## Total proteome of human MelJuSo melanoma cells treated with DMSO vehicle for 4 hours (1 to 246 of 6665)

MelJuSo is a human melanoma cell line used here to study USP32, a deubiquitinating enzyme involved in endosomal and autophagosomal trafficking. These cells received only DMSO, the solvent for the covalent USP32 inhibitor Huib32, for 4 hours and serve as the baseline for the short treatment. The protein was a portion of the whole-cell tryptic digest, set aside before ubiquitin-remnant (diGly) peptides were enriched from the remainder.

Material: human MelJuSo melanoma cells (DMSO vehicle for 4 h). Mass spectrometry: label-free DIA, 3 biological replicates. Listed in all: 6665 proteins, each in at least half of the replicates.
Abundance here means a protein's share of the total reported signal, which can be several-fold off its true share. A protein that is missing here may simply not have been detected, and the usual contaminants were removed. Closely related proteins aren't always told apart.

symbol,abundance (%)
H2BC26,2.1
TUBA1C,1.8
H4C1,1.7
VIM,1.4
GAPDH,1.4
ACTG1,1.3
ENO1,1.2
EEF1A1/EEF1A1P5,1.2
TUBA4A/TUBA1C,1
H3-3A,0.94
PPIA,0.91
HSPA8,0.79
NPM1,0.79
ANXA2,0.73
TUBB,0.71
HSP90AB1,0.64
LDHA,0.64
POTEJ/ACTG1,0.6
MIF,0.57
EEF2,0.51
HSP90AA1,0.48
RPLP1,0.46
HNRNPK,0.43
H1-4/H1-2,0.41
RPL6,0.41
ALDOA,0.39
PGK1,0.38
PKM,0.36
PFN1,0.35
H2AX,0.35
RPLP2,0.34
HNRNPC,0.34
RPL29,0.32
LDHB,0.28
YWHAZ,0.28
SLC25A5/SLC25A4/SLC25A6,0.27
HSPD1,0.26
RPS7,0.26
RPL30,0.26
TXN,0.24
H2BC12,0.23
NCL,0.22
CALR,0.22
RPL18,0.22
HNRNPU,0.22
NME1/NME2,0.22
RAN,0.22
PPIB,0.21
CFL1,0.21
RPL27A,0.21
NME2,0.21
RPS24,0.21
RPS16,0.21
EEF1B2,0.2
RPS25,0.2
PCBP2,0.2
RPS15,0.2
GSTP1,0.2
EIF5A,0.2
VCP,0.2
KPNB1,0.19
RPS3,0.19
RPL4,0.19
PCNA,0.19
ATP5F1B,0.18
ACTA2,0.18
RPS4X,0.18
LGALS1,0.18
LMNA,0.18
TPI1,0.18
PCBP1,0.18
RPL27,0.18
HNRNPA2B1,0.18
HSP90B1,0.18
HSPE1,0.17
CCT4,0.17
EIF4A1,0.17
P4HB,0.17
RPSA,0.17
CLTC,0.17
RPS3A,0.17
RPS21,0.17
RPS9,0.17
RPL13,0.17
HSPB1,0.16
PTBP1,0.16
RACK1,0.16
EEF1D,0.16
RPLP0,0.16
TUBB4A/TUBB4B,0.16
RPL3,0.16
RPS19,0.15
RPS18,0.15
GPI,0.15
BCCIP,0.15
EEF1G,0.15
MYL6,0.15
ATP5F1A,0.15
RPL15,0.15
HSPA9,0.14
HNRNPA1,0.14
RPS2,0.14
RPL12,0.14
RPS10,0.14
RPL24,0.14
NAP1L1,0.14
CLTCL1/CLTC,0.14
ATP6V1D,0.13
PDIA6,0.13
HSPA5,0.13
RPS5,0.13
ANXA5,0.13
PTGES3,0.13
PGAM1,0.13
RPL9,0.13
MYH9,0.13
RPL5,0.13
PHB2,0.13
RPL18A,0.12
BTF3,0.12
S100A10,0.12
CAPN1,0.12
PDIA3,0.12
CLIC1,0.12
SFN,0.12
STIP1,0.12
RPL7A,0.12
RPL22,0.12
PRDX1,0.12
SRSF1,0.12
PTMA,0.12
TUBB4B,0.12
CCT2,0.11
RPL7,0.11
YWHAE,0.11
HSPA1L,0.11
RPL23,0.11
RPS8,0.11
SRSF3,0.11
XRCC5,0.11
RPL14,0.11
TUBB3,0.11
C1QBP,0.11
HNRNPM,0.11
RBBP4/RBBP7,0.11
PLIN3,0.11
RPS6,0.11
AHNAK,0.11
RPS27A/UBA52,0.11
DHX9,0.11
RPS23,0.11
UBA1,0.1
LRRC59,0.1
THBS1,0.1
G3BP1,0.1
HNRNPD,0.1
CAP1,0.1
YWHAQ,0.1
TKT,0.1
NONO,0.1
TCP1,0.1
CALM1/CALM2/CALM3,0.1
TMSB10,0.099
YWHAB,0.099
CCT3,0.098
KPNA2,0.098
HNRNPAB,0.098
RPL34,0.096
CCT6A,0.096
RBMX/RBMXL1,0.096
NQO1,0.095
MDH2,0.095
ANXA1,0.093
PYGB,0.092
FASN,0.092
AHCY,0.091
MSH6,0.091
RPL38,0.09
CDK4,0.089
TFRC,0.089
SNRPE,0.089
RPS27/RPS27L,0.088
RPS14,0.087
TRIM28,0.086
XRCC6,0.086
CD74,0.086
FAU,0.086
CD44,0.086
UBE2D2,0.085
SNRPD3,0.084
S100A6,0.083
RPL10,0.083
RPL31,0.082
ARHGDIA,0.082
CPSF1,0.082
ATP5MF,0.081
PRDX3,0.081
RPS17,0.081
UPF1,0.08
PCBP3/PCBP1/PCBP2,0.08
RPL35A,0.08
PRDX6,0.079
STMN1,0.079
GNAI2,0.079
RPL21,0.078
PHB1,0.077
HNRNPDL,0.077
BANF1,0.077
YWHAG,0.077
KHSRP,0.076
SERPINH1,0.076
RPL13A,0.076
RPS11,0.076
NXF1,0.076
HNRNPL,0.075
HLA-DRA,0.075
EIF4H,0.075
CANX,0.075
SNRPGP15/SNRPG,0.074
CCT5,0.074
ERP29,0.073
PRPF19,0.073
HYOU1,0.073
ILF2,0.073
PARP1,0.073
PSAP,0.072
SUMO2,0.072
MTHFD1,0.072
RAB7A,0.072
RPL11,0.072
DUT,0.071
SNU13,0.071
RPS13,0.071
DDX5,0.071
NPC2,0.071
CLTA,0.071
CBR1,0.071
VDAC1,0.07
RAB33B,0.07
DNAJA1,0.07
RANBP1,0.07
OPA1,0.07
RPS28,0.069
PSME1,0.069
CCT7,0.069
ACTN4,0.068

Histones, tubulins, vimentin, actin, translation elongation factors and glycolytic enzymes such as GAPDH, enolase and lactate dehydrogenase lead the list, as expected for proliferating cultured cells. Vimentin ranks among the most abundant proteins, consistent with the mesenchymal-like intermediate filament network typical of melanoma cells. Values are each protein's share of the total measured intensity, not absolute amounts.